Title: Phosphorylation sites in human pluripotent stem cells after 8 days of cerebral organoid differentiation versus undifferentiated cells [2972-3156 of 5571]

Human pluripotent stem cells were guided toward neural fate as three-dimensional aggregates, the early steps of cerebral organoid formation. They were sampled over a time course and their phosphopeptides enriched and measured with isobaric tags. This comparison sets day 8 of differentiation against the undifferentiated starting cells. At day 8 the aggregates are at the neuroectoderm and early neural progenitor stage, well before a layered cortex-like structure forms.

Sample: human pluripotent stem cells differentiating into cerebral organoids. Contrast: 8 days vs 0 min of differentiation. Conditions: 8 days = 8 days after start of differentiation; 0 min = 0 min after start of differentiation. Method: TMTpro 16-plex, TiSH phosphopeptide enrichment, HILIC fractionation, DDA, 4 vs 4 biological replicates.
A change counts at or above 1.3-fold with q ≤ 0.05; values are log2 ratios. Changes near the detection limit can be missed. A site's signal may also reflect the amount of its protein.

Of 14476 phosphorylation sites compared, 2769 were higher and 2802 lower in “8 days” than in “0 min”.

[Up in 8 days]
{"gene": "WAPL", "residue": "S223", "accession": "Q7Z5K2", "description": "Wings apart-like protein homolog", "log2 ratio": "+0.8", "q": 0.003}
{"gene": "VAMP3", "residue": "S11", "accession": "Q15836", "description": "Vesicle-associated membrane protein 3", "log2 ratio": "+0.8", "q": 0.03}
{"gene": "CDK18", "residue": "S89", "accession": "Q07002", "description": "Cyclin-dependent kinase 18", "log2 ratio": "+0.8", "q": 0.03}
{"gene": "GLCCI1", "residue": "S131", "accession": "Q86VQ1", "description": "Glucocorticoid-induced transcript 1 protein", "log2 ratio": "+0.8", "q": 0.005}
{"gene": "HTATSF1", "residue": "S713", "accession": "O43719", "description": "17S U2 SnRNP complex component HTATSF1", "log2 ratio": "+0.8", "q": 0.001}
{"gene": "USP42", "residue": "S1133", "accession": "Q9H9J4", "description": "Ubiquitin carboxyl-terminal hydrolase 42", "log2 ratio": "+0.8", "q": 0.009}
{"gene": "CASKIN1", "residue": "S1242", "accession": "Q8WXD9", "description": "Caskin-1", "log2 ratio": "+0.8", "q": 0.02}
{"gene": "MACF1", "residue": "S1862", "accession": "Q9UPN3-2", "description": "Microtubule-actin cross-linking factor 1, isoforms 1/2/3/4/5", "log2 ratio": "+0.8", "q": 0.02}
{"gene": "KAZN", "residue": "S367", "accession": "Q674X7", "description": "Kazrin", "log2 ratio": "+0.8", "q": 0.001}
{"gene": "CEP41", "residue": "S337", "accession": "Q9BYV8", "description": "Centrosomal protein of 41 kDa", "log2 ratio": "+0.8", "q": 0.001}
{"gene": "KLF12", "residue": "S42", "accession": "Q9Y4X4", "description": "Krueppel-like factor 12", "log2 ratio": "+0.8", "q": 0.02}
{"gene": "FAM171A1", "residue": "S525", "accession": "Q5VUB5", "description": "Protein FAM171A1", "log2 ratio": "+0.8", "q": 0.006}
{"gene": "CREB1", "residue": "S128", "accession": "P16220", "description": "Cyclic AMP-responsive element-binding protein 1", "log2 ratio": "+0.8", "q": 0.004}
{"gene": "CROCC", "residue": "S483", "accession": "Q5TZA2", "description": "Rootletin", "log2 ratio": "+0.7", "q": 0.002}
{"gene": "HABP4", "residue": "S108", "accession": "Q5JVS0", "description": "Intracellular hyaluronan-binding protein 4", "log2 ratio": "+0.7", "q": 0.001}
{"gene": "SORBS3", "residue": "S373", "accession": "O60504", "description": "Vinexin", "log2 ratio": "+0.7", "q": 0.004}
{"gene": "TP53BP1", "residue": "S1114", "accession": "Q12888", "description": "TP53-binding protein 1", "log2 ratio": "+0.7", "q": 0.0008}
{"gene": "MADD", "residue": "S1059", "accession": "Q8WXG6", "description": "MAP kinase-activating death domain protein", "log2 ratio": "+0.7", "q": 0.03}
{"gene": "CCSAP", "residue": "S145", "accession": "Q6IQ19", "description": "Centriole, cilia and spindle-associated protein", "log2 ratio": "+0.7", "q": 0.002}
{"gene": "MPRIP", "residue": "S891", "accession": "Q6WCQ1", "description": "Myosin phosphatase Rho-interacting protein", "log2 ratio": "+0.7", "q": 0.02}
{"gene": "ANK3", "residue": "S1445", "accession": "Q12955", "description": "Ankyrin-3", "log2 ratio": "+0.7", "q": 0.001}
{"gene": "GNG12", "residue": "S26", "accession": "Q9UBI6", "description": "Guanine nucleotide-binding protein G(I)/G(S)/G(O) subunit gamma-12", "log2 ratio": "+0.7", "q": 0.02}
{"gene": "AHI1", "residue": "S1123", "accession": "Q8N157", "description": "Jouberin", "log2 ratio": "+0.7", "q": 0.02}
{"gene": "NHSL1", "residue": "S470", "accession": "Q5SYE7", "description": "NHS-like protein 1", "log2 ratio": "+0.7", "q": 0.01}
{"gene": "CCNY", "residue": "S326", "accession": "Q8ND76", "description": "Cyclin-Y", "log2 ratio": "+0.7", "q": 0.001}
{"gene": "AKAP8L", "residue": "S283", "accession": "Q9ULX6", "description": "A-kinase anchor protein 8-like", "log2 ratio": "+0.7", "q": 0.003}
{"gene": "CRACD", "residue": "S874", "accession": "Q6ZU35", "description": "Capping protein-inhibiting regulator of actin dynamics", "log2 ratio": "+0.7", "q": 0.009}
{"gene": "MATR3", "residue": "S615", "accession": "P43243", "description": "Matrin-3", "log2 ratio": "+0.7", "q": 0.01}
{"gene": "DYNC1I2", "residue": "T95", "accession": "Q13409", "description": "Cytoplasmic dynein 1 intermediate chain 2", "log2 ratio": "+0.7", "q": 0.03}
{"gene": "MON2", "residue": "S1214", "accession": "Q7Z3U7", "description": "Protein MON2 homolog", "log2 ratio": "+0.7", "q": 0.004}
{"gene": "CHD3", "residue": "S1601", "accession": "Q12873", "description": "Chromodomain-helicase-DNA-binding protein 3", "log2 ratio": "+0.7", "q": 0.002}
{"gene": "ZNF618", "residue": "S216", "accession": "Q5T7W0", "description": "Zinc finger protein 618", "log2 ratio": "+0.7", "q": 0.001}
{"gene": "POU2F1", "residue": "T276", "accession": "P14859", "description": "POU domain, class 2, transcription factor 1", "log2 ratio": "+0.7", "q": 0.0008}
{"gene": "HIVEP1", "residue": "S1735", "accession": "F5H212", "description": "Zinc finger protein 40", "log2 ratio": "+0.7", "q": 0.004}
{"gene": "H1-2", "residue": "S36", "accession": "P16403", "description": "Histone H1.2", "log2 ratio": "+0.7", "q": 0.004}
{"gene": "PLXNA1", "residue": "T1615", "accession": "Q9UIW2", "description": "Plexin-A1", "log2 ratio": "+0.7", "q": 0.02}
{"gene": "NCOR1", "residue": "S1756", "accession": "O75376", "description": "Nuclear receptor corepressor 1", "log2 ratio": "+0.7", "q": 0.01}
{"gene": "AMOT", "residue": "S714", "accession": "Q4VCS5", "description": "Angiomotin", "log2 ratio": "+0.7", "q": 0.006}
{"gene": "TLN1", "residue": "S2040", "accession": "Q9Y490", "description": "Talin-1", "log2 ratio": "+0.7", "q": 0.005}
{"gene": "FAM171A2", "residue": "S789", "accession": "A8MVW0", "description": "Protein FAM171A2", "log2 ratio": "+0.7", "q": 0.001}
{"gene": "CBX4", "residue": "S291", "accession": "O00257", "description": "E3 SUMO-protein ligase CBX4", "log2 ratio": "+0.7", "q": 0.004}
{"gene": "PPP1R9B", "residue": "S192", "accession": "Q96SB3", "description": "Neurabin-2", "log2 ratio": "+0.7", "q": 0.002}
{"gene": "KLF3", "residue": "S92", "accession": "P57682", "description": "Krueppel-like factor 3", "log2 ratio": "+0.7", "q": 0.006}
{"gene": "ZDHHC5", "residue": "S380", "accession": "Q9C0B5", "description": "Palmitoyltransferase ZDHHC5", "log2 ratio": "+0.7", "q": 0.002}
{"gene": "TRIM2", "residue": "S456", "accession": "Q9C040", "description": "Tripartite motif-containing protein 2", "log2 ratio": "+0.7", "q": 0.04}
{"gene": "RSRC2", "residue": "S104", "accession": "Q7L4I2", "description": "Arginine/serine-rich coiled-coil protein 2", "log2 ratio": "+0.7", "q": 0.001}
{"gene": "TP53BP1", "residue": "S380", "accession": "Q12888", "description": "TP53-binding protein 1", "log2 ratio": "+0.7", "q": 0.002}
{"gene": "GCFC2", "residue": "T97", "accession": "P16383", "description": "Intron Large complex component GCFC2", "log2 ratio": "+0.7", "q": 0.02}
{"gene": "CLASP1", "residue": "T574", "accession": "Q7Z460", "description": "CLIP-associating protein 1", "log2 ratio": "+0.7", "q": 0.002}
{"gene": "EIF4G1", "residue": "S1092", "accession": "Q04637", "description": "Eukaryotic translation initiation factor 4 gamma 1", "log2 ratio": "+0.7", "q": 0.01}
{"gene": "PRPF40A", "residue": "S381", "accession": "O75400", "description": "Pre-mRNA-processing factor 40 homolog A", "log2 ratio": "+0.7", "q": 0.05}
{"gene": "HMGN3", "residue": "T10", "accession": "Q15651", "description": "High mobility group nucleosome-binding domain-containing protein 3", "log2 ratio": "+0.7", "q": 0.02}
{"gene": "PPP2R5D", "residue": "S573", "accession": "Q14738", "description": "Serine/threonine-protein phosphatase 2A 56 kDa regulatory subunit delta isoform", "log2 ratio": "+0.7", "q": 0.0007}
{"gene": "NLGN3", "residue": "S745", "accession": "Q9NZ94", "description": "Neuroligin-3", "log2 ratio": "+0.7", "q": 0.001}
{"gene": "SGTA", "residue": "T303", "accession": "O43765", "description": "Small glutamine-rich tetratricopeptide repeat-containing protein alpha", "log2 ratio": "+0.7", "q": 0.003}
{"gene": "JAG1", "residue": "T1189", "accession": "P78504", "description": "Protein jagged-1", "log2 ratio": "+0.7", "q": 0.02}
{"gene": "SRRT", "residue": "S21", "accession": "Q9BXP5", "description": "Serrate RNA effector molecule homolog", "log2 ratio": "+0.7", "q": 0.003}
{"gene": "GPRIN1", "residue": "S737", "accession": "Q7Z2K8", "description": "G protein-regulated inducer of neurite outgrowth 1", "log2 ratio": "+0.7", "q": 0.02}
{"gene": "KIDINS220", "residue": "S885", "accession": "Q9ULH0", "description": "Kinase D-interacting substrate of 220 kDa", "log2 ratio": "+0.7", "q": 0.02}
{"gene": "MADD", "residue": "S1270", "accession": "Q8WXG6", "description": "MAP kinase-activating death domain protein", "log2 ratio": "+0.7", "q": 0.03}
{"gene": "CRK", "residue": "S41", "accession": "P46108", "description": "Adapter molecule crk", "log2 ratio": "+0.7", "q": 0.002}
{"gene": "BCLAF3", "residue": "S192", "accession": "A2AJT9", "description": "BCLAF1 and THRAP3 family member 3", "log2 ratio": "+0.7", "q": 0.002}
{"gene": "MARK2", "residue": "S571", "accession": "Q7KZI7", "description": "Serine/threonine-protein kinase MARK2", "log2 ratio": "+0.7", "q": 0.02}
{"gene": "ATP2A2", "residue": "S663", "accession": "P16615", "description": "Sarcoplasmic/endoplasmic reticulum calcium ATPase 2", "log2 ratio": "+0.7", "q": 0.002}
{"gene": "RBM12B", "residue": "T100", "accession": "Q8IXT5", "description": "RNA-binding protein 12B", "log2 ratio": "+0.7", "q": 0.01}
{"gene": "MICAL1", "residue": "S617", "accession": "Q8TDZ2", "description": "[F-actin]-monooxygenase MICAL1", "log2 ratio": "+0.7", "q": 0.01}
{"gene": "BOD1L1", "residue": "S538", "accession": "Q8NFC6", "description": "Biorientation of chromosomes in cell division protein 1-like 1", "log2 ratio": "+0.7", "q": 0.01}
{"gene": "MAP3K7", "residue": "S459", "accession": "O43318", "description": "Mitogen-activated protein kinase kinase kinase 7", "log2 ratio": "+0.7", "q": 0.003}
{"gene": "SLK", "residue": "S571", "accession": "Q9H2G2", "description": "STE20-like serine/threonine-protein kinase", "log2 ratio": "+0.7", "q": 0.006}
{"gene": "R3HCC1", "residue": "T237", "accession": "Q9Y3T6", "description": "R3H and coiled-coil domain-containing protein 1", "log2 ratio": "+0.7", "q": 0.0009}
{"gene": "GAB1", "residue": "S266", "accession": "Q13480", "description": "GRB2-associated-binding protein 1", "log2 ratio": "+0.7", "q": 0.005}
{"gene": "RALGPS2", "residue": "T290", "accession": "Q86X27", "description": "Ras-specific guanine nucleotide-releasing factor RalGPS2", "log2 ratio": "+0.7", "q": 0.004}
{"gene": "DYNC2I1", "residue": "S457", "accession": "Q8WVS4", "description": "Cytoplasmic dynein 2 intermediate chain 1", "log2 ratio": "+0.7", "q": 0.007}
{"gene": "LARP4B", "residue": "T732", "accession": "Q92615", "description": "La-related protein 4B", "log2 ratio": "+0.7", "q": 0.02}
{"gene": "XKR5", "residue": "S624", "accession": "Q6UX68", "description": "XK-related protein 5", "log2 ratio": "+0.7", "q": 0.01}
{"gene": "RFX7", "residue": "S381", "accession": "A0A669KBM4", "description": "DNA-binding protein RFX7", "log2 ratio": "+0.7", "q": 0.01}
{"gene": "BAZ1A", "residue": "S1413", "accession": "Q9NRL2", "description": "Bromodomain adjacent to zinc finger domain protein 1A", "log2 ratio": "+0.7", "q": 0.0007}
{"gene": "CLASP1", "residue": "S598", "accession": "Q7Z460", "description": "CLIP-associating protein 1", "log2 ratio": "+0.7", "q": 0.001}
{"gene": "ADNP", "residue": "S98", "accession": "Q9H2P0", "description": "Activity-dependent neuroprotector homeobox protein", "log2 ratio": "+0.7", "q": 0.003}
{"gene": "GRIP1", "residue": "S847", "accession": "Q9Y3R0", "description": "Glutamate receptor-interacting protein 1", "log2 ratio": "+0.7", "q": 0.03}
{"gene": "ATAD2B", "residue": "S81", "accession": "Q9ULI0", "description": "ATPase family AAA domain-containing protein 2B", "log2 ratio": "+0.7", "q": 0.03}
{"gene": "PPHLN1", "residue": "S147", "accession": "Q8NEY8", "description": "Periphilin-1", "log2 ratio": "+0.7", "q": 0.006}
{"gene": "BCR", "residue": "Y177", "accession": "P11274", "description": "Breakpoint cluster region protein", "log2 ratio": "+0.7", "q": 0.005}
{"gene": "FAM53B", "residue": "S167", "accession": "Q14153", "description": "Protein FAM53B", "log2 ratio": "+0.7", "q": 0.003}
{"gene": "ASAP1", "residue": "S1008", "accession": "Q9ULH1", "description": "Arf-GAP with SH3 domain, ANK repeat and PH domain-containing protein 1", "log2 ratio": "+0.7", "q": 0.007}
{"gene": "PRKD2", "residue": "S214", "accession": "Q9BZL6", "description": "Serine/threonine-protein kinase D2", "log2 ratio": "+0.7", "q": 0.02}
{"gene": "NCOA2", "residue": "S699", "accession": "Q15596", "description": "Nuclear receptor coactivator 2", "log2 ratio": "+0.7", "q": 0.004}
{"gene": "SCARF2", "residue": "S687", "accession": "Q96GP6", "description": "Scavenger receptor class F member 2", "log2 ratio": "+0.7", "q": 0.02}
{"gene": "KTN1", "residue": "S1313", "accession": "Q86UP2", "description": "Kinectin", "log2 ratio": "+0.7", "q": 0.007}
{"gene": "ZNF580", "residue": "S15", "accession": "Q9UK33", "description": "Zinc finger protein 580", "log2 ratio": "+0.7", "q": 0.004}
{"gene": "PKN2", "residue": "S583", "accession": "Q16513", "description": "Serine/threonine-protein kinase N2", "log2 ratio": "+0.7", "q": 0.0008}
{"gene": "EPB41L2", "residue": "S683", "accession": "O43491", "description": "Band 4.1-like protein 2", "log2 ratio": "+0.7", "q": 0.005}

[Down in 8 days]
{"symbol": "POM121", "residue": "S108", "accession": "Q96HA1", "description": "Nuclear envelope pore membrane protein POM 121", "log2 ratio": -0.7, "q": 0.009}
{"symbol": "LYAR", "residue": "S276", "accession": "Q9NX58", "description": "Cell growth-regulating nucleolar protein", "log2 ratio": -0.7, "q": 0.002}
{"symbol": "ACACA", "residue": "S80", "accession": "Q13085", "description": "Acetyl-CoA carboxylase 1", "log2 ratio": -0.7, "q": 0.01}
{"symbol": "LUZP1", "residue": "S745", "accession": "Q86V48", "description": "Leucine zipper protein 1", "log2 ratio": -0.7, "q": 0.007}
{"symbol": "NUP153", "residue": "S1463", "accession": "P49790", "description": "Nuclear pore complex protein Nup153", "log2 ratio": -0.7, "q": 0.003}
{"symbol": "BCL9L", "residue": "T129", "accession": "Q86UU0", "description": "B-cell CLL/lymphoma 9-like protein", "log2 ratio": -0.7, "q": 0.007}
{"symbol": "DNMT1", "residue": "S152", "accession": "P26358", "description": "DNA (cytosine-5)-methyltransferase 1", "log2 ratio": -0.7, "q": 0.002}
{"symbol": "ZMYND8", "residue": "S1124", "accession": "Q9ULU4", "description": "MYND-type zinc finger-containing chromatin reader ZMYND8", "log2 ratio": -0.7, "q": 0.03}
{"symbol": "MCM3AP", "residue": "S538", "accession": "O60318", "description": "Germinal-center associated nuclear protein", "log2 ratio": -0.7, "q": 0.005}
{"symbol": "CDCA8", "residue": "S219", "accession": "Q53HL2", "description": "Borealin", "log2 ratio": -0.7, "q": 0.002}
{"symbol": "KIAA1468", "residue": "S182", "accession": "A0A2R8Y566", "description": "LisH domain and HEAT repeat-containing protein KIAA1468", "log2 ratio": -0.7, "q": 0.01}
{"symbol": "LEMD3", "residue": "S331", "accession": "Q9Y2U8", "description": "Inner nuclear membrane protein Man1", "log2 ratio": -0.7, "q": 0.005}
{"symbol": "CEP43", "residue": "T170", "accession": "O95684", "description": "Centrosomal protein 43", "log2 ratio": -0.7, "q": 0.002}
{"symbol": "GTF2I", "residue": "S831", "accession": "P78347", "description": "General transcription factor II-I", "log2 ratio": -0.7, "q": 0.005}
{"symbol": "CHAF1B", "residue": "S458", "accession": "Q13112", "description": "Chromatin assembly factor 1 subunit B", "log2 ratio": -0.7, "q": 0.003}
{"symbol": "NUP205", "residue": "S1939", "accession": "Q92621", "description": "Nuclear pore complex protein Nup205", "log2 ratio": -0.7, "q": 0.007}
{"symbol": "KRT19", "residue": "S13", "accession": "P08727", "description": "Keratin, type I cytoskeletal 19", "log2 ratio": -0.7, "q": 0.01}
{"symbol": "SCAF11", "residue": "S588", "accession": "Q99590", "description": "Protein SCAF11", "log2 ratio": -0.7, "q": 0.002}
{"symbol": "EHMT2", "residue": "S119", "accession": "Q96KQ7", "description": "Histone-lysine N-methyltransferase EHMT2", "log2 ratio": -0.7, "q": 0.001}
{"symbol": "NAP1L4", "residue": "S7", "accession": "Q99733", "description": "Nucleosome assembly protein 1-like 4", "log2 ratio": -0.7, "q": 0.002}
{"symbol": "MAP4", "residue": "T585", "accession": "P27816", "description": "Microtubule-associated protein", "log2 ratio": -0.7, "q": 0.004}
{"symbol": "GYS1", "residue": "S727", "accession": "P13807", "description": "Glycogen [starch] synthase, muscle", "log2 ratio": -0.7, "q": 0.02}
{"symbol": "TCOF1", "residue": "S233", "accession": "Q13428", "description": "Treacle protein", "log2 ratio": -0.7, "q": 0.004}
{"symbol": "PPIG", "residue": "T748", "accession": "Q13427", "description": "Peptidyl-prolyl cis-trans isomerase G", "log2 ratio": -0.7, "q": 0.009}
{"symbol": "PYCR2", "residue": "S303", "accession": "Q96C36", "description": "Pyrroline-5-carboxylate reductase 2", "log2 ratio": -0.7, "q": 0.03}
{"symbol": "SLC6A6", "residue": "S25", "accession": "P31641", "description": "Transporter", "log2 ratio": -0.7, "q": 0.03}
{"symbol": "NOP2", "residue": "T195", "accession": "P46087", "description": "28S rRNA (cytosine(4447)-C(5))-methyltransferase", "log2 ratio": -0.7, "q": 0.02}
{"symbol": "TRIM28", "residue": "S489", "accession": "Q13263", "description": "Transcription intermediary factor 1-beta", "log2 ratio": -0.7, "q": 0.007}
{"symbol": "DNAJB6", "residue": "S277", "accession": "O75190", "description": "DnaJ homolog subfamily B member 6", "log2 ratio": -0.7, "q": 0.003}
{"symbol": "BCL9L", "residue": "S116", "accession": "Q86UU0", "description": "B-cell CLL/lymphoma 9-like protein", "log2 ratio": -0.7, "q": 0.03}
{"symbol": "PKP2", "residue": "S131", "accession": "Q99959", "description": "Plakophilin-2", "log2 ratio": -0.7, "q": 0.04}
{"symbol": "MCC", "residue": "S294", "accession": "P23508", "description": "Colorectal mutant cancer protein", "log2 ratio": -0.7, "q": 0.003}
{"symbol": "RRM2", "residue": "T33", "accession": "P31350", "description": "Ribonucleoside-diphosphate reductase subunit M2", "log2 ratio": -0.7, "q": 0.009}
{"symbol": "TLN1", "residue": "S425", "accession": "Q9Y490", "description": "Talin-1", "log2 ratio": -0.7, "q": 0.01}
{"symbol": "ATAD2B", "residue": "S1338", "accession": "Q9ULI0", "description": "ATPase family AAA domain-containing protein 2B", "log2 ratio": -0.7, "q": 0.02}
{"symbol": "SIPA1L1", "residue": "S1508", "accession": "O43166", "description": "Signal-induced proliferation-associated 1-like protein 1", "log2 ratio": -0.7, "q": 0.005}
{"symbol": "DBF4B", "residue": "S288", "accession": "Q8NFT6", "description": "Protein DBF4 homolog B", "log2 ratio": -0.7, "q": 0.02}
{"symbol": "UBAP2L", "residue": "S609", "accession": "Q14157", "description": "Ubiquitin-associated protein 2-like", "log2 ratio": -0.7, "q": 0.0009}
{"symbol": "KPNA6", "residue": "S6", "accession": "O60684", "description": "Importin subunit alpha-7", "log2 ratio": -0.7, "q": 0.003}
{"symbol": "CAD", "residue": "S1038", "accession": "P27708", "description": "CAD protein", "log2 ratio": -0.7, "q": 0.006}
{"symbol": "PRR11", "residue": "S307", "accession": "Q96HE9", "description": "Proline-rich protein 11", "log2 ratio": -0.7, "q": 0.002}
{"symbol": "PHF3", "residue": "S1975", "accession": "Q92576", "description": "PHD finger protein 3", "log2 ratio": -0.7, "q": 0.009}
{"symbol": "CIT", "residue": "T1306", "accession": "O14578", "description": "Citron Rho-interacting kinase", "log2 ratio": -0.7, "q": 0.003}
{"symbol": "TOR1AIP1", "residue": "S315", "accession": "Q5JTV8", "description": "Torsin-1A-interacting protein 1", "log2 ratio": -0.7, "q": 0.005}
{"symbol": "CEP170B", "residue": "S854", "accession": "J3KQR7", "description": "Centrosomal protein of 170 kDa protein B", "log2 ratio": -0.7, "q": 0.05}
{"symbol": "CLSPN", "residue": "S1204", "accession": "Q9HAW4", "description": "Claspin", "log2 ratio": -0.7, "q": 0.02}
{"symbol": "KLC3", "residue": "S466", "accession": "Q6P597", "description": "Kinesin light chain 3", "log2 ratio": -0.7, "q": 0.006}
{"symbol": "ZC3HAV1", "residue": "S302", "accession": "Q7Z2W4", "description": "Zinc finger CCCH-type antiviral protein 1", "log2 ratio": -0.7, "q": 0.03}
{"symbol": "CDCA3", "residue": "S87", "accession": "Q99618", "description": "Cell division cycle-associated protein 3", "log2 ratio": -0.7, "q": 0.002}
{"symbol": "BPTF", "residue": "T2684", "accession": "Q12830", "description": "Nucleosome-remodeling factor subunit BPTF", "log2 ratio": -0.7, "q": 0.008}
{"symbol": "DHX29", "residue": "S200", "accession": "Q7Z478", "description": "ATP-dependent RNA helicase DHX29", "log2 ratio": -0.7, "q": 0.001}
{"symbol": "NUMA1", "residue": "S1800", "accession": "Q14980", "description": "Nuclear mitotic apparatus protein 1", "log2 ratio": -0.7, "q": 0.02}
{"symbol": "KAT6B", "residue": "S1035", "accession": "Q8WYB5", "description": "Histone acetyltransferase KAT6B", "log2 ratio": -0.7, "q": 0.005}
{"symbol": "TCOF1", "residue": "S582", "accession": "Q13428", "description": "Treacle protein", "log2 ratio": -0.7, "q": 0.01}
{"symbol": "TPRN", "residue": "S188", "accession": "Q4KMQ1", "description": "Taperin", "log2 ratio": -0.7, "q": 0.01}
{"symbol": "EIF4B", "residue": "S219", "accession": "P23588", "description": "Eukaryotic translation initiation factor 4B", "log2 ratio": -0.7, "q": 0.005}
{"symbol": "RBM27", "residue": "T888", "accession": "Q9P2N5", "description": "RNA-binding protein 27", "log2 ratio": -0.7, "q": 0.005}
{"symbol": "WDR91", "residue": "S256", "accession": "A4D1P6", "description": "WD repeat-containing protein 91", "log2 ratio": -0.7, "q": 0.003}
{"symbol": "LIG3", "residue": "S210", "accession": "P49916", "description": "DNA ligase 3", "log2 ratio": -0.7, "q": 0.005}
{"symbol": "ZNF644", "residue": "S190", "accession": "Q9H582", "description": "Zinc finger protein 644", "log2 ratio": -0.7, "q": 0.003}
{"symbol": "ZMYND8", "residue": "S425", "accession": "Q9ULU4", "description": "MYND-type zinc finger-containing chromatin reader ZMYND8", "log2 ratio": -0.7, "q": 0.009}
{"symbol": "ERCC6", "residue": "S158", "accession": "P0DP91", "description": "Chimeric ERCC6-PGBD3 protein", "log2 ratio": -0.7, "q": 0.003}
{"symbol": "VAMP8", "residue": "S55", "accession": "Q9BV40", "description": "Vesicle-associated membrane protein 8", "log2 ratio": -0.7, "q": 0.03}
{"symbol": "USP32", "residue": "S1372", "accession": "Q8NFA0", "description": "Ubiquitin carboxyl-terminal hydrolase", "log2 ratio": -0.7, "q": 0.01}
{"symbol": "WDHD1", "residue": "S394", "accession": "O75717", "description": "WD repeat and HMG-box DNA-binding protein 1", "log2 ratio": -0.7, "q": 0.01}
{"symbol": "ZC3HC1", "residue": "S335", "accession": "Q86WB0", "description": "Nuclear-interacting partner of ALK", "log2 ratio": -0.7, "q": 0.002}
{"symbol": "LRRFIP1", "residue": "S714", "accession": "Q32MZ4", "description": "Leucine-rich repeat flightless-interacting protein 1", "log2 ratio": -0.7, "q": 0.003}
{"symbol": "CSPP1", "residue": "S459", "accession": "Q1MSJ5", "description": "Centrosome and spindle pole-associated protein 1", "log2 ratio": -0.7, "q": 0.004}
{"symbol": "TCOF1", "residue": "S1111", "accession": "Q13428", "description": "Treacle protein", "log2 ratio": -0.7, "q": 0.004}
{"symbol": "PKN2", "residue": "T124", "accession": "Q16513", "description": "Serine/threonine-protein kinase N2", "log2 ratio": -0.7, "q": 0.04}
{"symbol": "DDX10", "residue": "S7", "accession": "Q13206", "description": "Probable ATP-dependent RNA helicase DDX10", "log2 ratio": -0.7, "q": 0.001}
{"symbol": "TNIK", "residue": "T581", "accession": "Q9UKE5", "description": "TRAF2 and NCK-interacting protein kinase", "log2 ratio": -0.7, "q": 0.01}
{"symbol": "MARS1", "residue": "T824", "accession": "P56192", "description": "Methionine--tRNA ligase, cytoplasmic", "log2 ratio": -0.7, "q": 0.003}
{"symbol": "MBP", "residue": "S19", "accession": "P02686", "description": "Myelin basic protein", "log2 ratio": -0.7, "q": 0.03}
{"symbol": "ZYX", "residue": "S344", "accession": "Q15942", "description": "Zyxin", "log2 ratio": -0.7, "q": 0.001}
{"symbol": "DYNC1LI1", "residue": "S398", "accession": "Q9Y6G9", "description": "Cytoplasmic dynein 1 light intermediate chain 1", "log2 ratio": -0.7, "q": 0.002}
{"symbol": "STK10", "residue": "T952", "accession": "O94804", "description": "Serine/threonine-protein kinase 10", "log2 ratio": -0.7, "q": 0.05}
{"symbol": "ANKHD1", "residue": "S1670", "accession": "Q8IWZ3", "description": "Ankyrin repeat and KH domain-containing protein 1", "log2 ratio": -0.7, "q": 0.003}
{"symbol": "KRT18", "residue": "S15", "accession": "P05783", "description": "Keratin, type I cytoskeletal 18", "log2 ratio": -0.7, "q": 0.006}
{"symbol": "DPYSL3", "residue": "S259", "accession": "Q14195", "description": "Dihydropyrimidinase-related protein 3", "log2 ratio": -0.7, "q": 0.003}
{"symbol": "SKI", "residue": "S515", "accession": "P12755", "description": "Ski oncogene", "log2 ratio": -0.7, "q": 0.005}
{"symbol": "TCOF1", "residue": "T1358", "accession": "Q13428", "description": "Treacle protein", "log2 ratio": -0.7, "q": 0.01}
{"symbol": "NOL8", "residue": "S268", "accession": "Q76FK4", "description": "Nucleolar protein 8", "log2 ratio": -0.7, "q": 0.02}
{"symbol": "CCDC138", "residue": "S469", "accession": "Q96M89", "description": "Coiled-coil domain-containing protein 138", "log2 ratio": -0.7, "q": 0.006}
{"symbol": "VPS11", "residue": "S924", "accession": "Q9H270", "description": "Vacuolar protein sorting-associated protein 11 homolog", "log2 ratio": -0.7, "q": 0.003}
{"symbol": "CARMIL1", "residue": "S1315", "accession": "Q5VZK9", "description": "F-actin-uncapping protein LRRC16A", "log2 ratio": -0.7, "q": 0.001}
{"symbol": "SRRM2", "residue": "S1675", "accession": "Q9UQ35", "description": "Serine/arginine repetitive matrix protein 2", "log2 ratio": -0.7, "q": 0.04}
{"symbol": "MCM6", "residue": "S271", "accession": "Q14566", "description": "DNA replication licensing factor MCM6", "log2 ratio": -0.7, "q": 0.008}
{"symbol": "MKI67", "residue": "S308", "accession": "P46013", "description": "Proliferation marker protein Ki-67", "log2 ratio": -0.7, "q": 0.001}
{"symbol": "PNISR", "residue": "S290", "accession": "Q8TF01", "description": "Arginine/serine-rich protein PNISR", "log2 ratio": -0.7, "q": 0.001}
{"symbol": "CHD2", "residue": "S1087", "accession": "O14647", "description": "Chromodomain-helicase-DNA-binding protein 2", "log2 ratio": -0.7, "q": 0.04}
{"symbol": "SSH3", "residue": "S653", "accession": "Q8TE77", "description": "Protein phosphatase Slingshot homolog 3", "log2 ratio": -0.7, "q": 0.008}
{"symbol": "CDC7", "residue": "S27", "accession": "O00311", "description": "Cell division cycle 7-related protein kinase", "log2 ratio": -0.7, "q": 0.03}